# Rattus norvegicus BCL9, transcription coactivator (Bcl9) [D4A7D6]

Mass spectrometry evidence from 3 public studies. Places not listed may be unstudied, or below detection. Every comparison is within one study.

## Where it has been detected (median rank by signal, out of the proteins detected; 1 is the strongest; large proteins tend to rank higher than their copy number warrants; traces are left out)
- heart primordium  no. 3500 of 7200 (1 study)
- primitive heart tube  no. 4600 of 7100 (1 study)
- INS-1E cells  no. 6800 of 10000 (1 study)

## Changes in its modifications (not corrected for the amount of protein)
- S916 phosphorylation (D4A7D6): myocardial hypertrophy and fibrosis model vs control, in rat cardiac cells in an in vitro model of myocardial hypertrophy and fibrosis: 1.8-fold lower (n=3)